## Positive-mode LC-TOFMS metabolites in serum of female CB-17 SCID mice on normal chow

Serum was collected by cardiac puncture from young female CB-17 SCID mice that had eaten a standard grain-based chow for two weeks. The mice carried no tumours and received no other treatment. Before reversed-phase LC-TOFMS, phospholipids were removed with a solid-phase cartridge, so membrane lipids are under-represented. Compound identities were assigned putatively from accurate mass and retention time against a library.

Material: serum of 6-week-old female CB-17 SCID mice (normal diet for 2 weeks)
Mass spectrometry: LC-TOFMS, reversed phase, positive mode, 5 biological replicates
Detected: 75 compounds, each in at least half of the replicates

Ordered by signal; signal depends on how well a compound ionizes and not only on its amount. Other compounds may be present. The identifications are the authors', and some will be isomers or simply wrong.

Cholesterol; CAR 18:1; CAR 16:0; alpha-Tocopherol; CAR 18:2; CAR 18:0; MG 20:4; CAR 14:0; CAR 16:1; NAE 18:1; CAR 14:1; 20alpha-Hydroxyprogesterone; Stearoyl ethanolamide; Retinol; Campesterol; Sphingosine; NAE 18:2; CAR 16:2; CAR 12:0; CAR 14:2; 5alpha-Cholestan-3-one; Sphinganine: seen in 3 of 5; 7-Dehydrocholesterol; NAE 22:6; Sitosterol; Stigmasterol; Anandamide.
NAE 22:4; Lanosterol; CAR 12:1; CAR 17:0; gamma-Tocopherol; NAE 20:5; Zeaxanthin; 5-Methoxyindoleacetic acid; alpha-Tocopherol acetate; CAR 15:0; 5beta-Pregnane-3alpha,21-diol-11,20-dione; Formononetin; CAR 10:0; CAR 20:0; SM 34:1;O2; Flavanone: seen in 4 of 5; CAR 13:1; Deoxycorticosterone; Diosgenin; Desmosterol; 17alpha-Estradiol; Liquiritigenin; CAR 17:1; Dethiobiotin: seen in 4 of 5; CAR 14:3; PE 16:0_16:0; Thyroxine.
Prostaglandin B2; 17alpha-Hydroxyprogesterone; PAF 17:0; Biotin; Progesterone; 17alpha-Hydroxypregnenolone; TG 12:0_12:0_12:0; Ethyl arachidonate; CAR 22:0; 4-Androstene-3,17-dione; Coenzyme Q10; N-Acetylserotonin: seen in 4 of 5; LPE 14:0; 5alpha-Pregnan-20alpha-ol-3-one: seen in 4 of 5; Glycitein: seen in 4 of 5; LPC 16:0: seen in 4 of 5; CAR 23:0: seen in 4 of 5; Kynurenic acid: seen in 3 of 5; Ergocalciferol: seen in 3 of 5; SM 36:1;O2: seen in 3 of 5; CAR 21:0: seen in 3 of 5.

Long-chain acylcarnitines, led by CAR 18:1 and CAR 16:0, make up much of the list, alongside cholesterol, alpha-tocopherol and retinol. Plant sterols (campesterol, sitosterol, stigmasterol) and soy isoflavones such as formononetin and glycitein likely come from the soy- and grain-based chow. Steroid isomers share exact masses, so individual steroid assignments should be treated as tentative.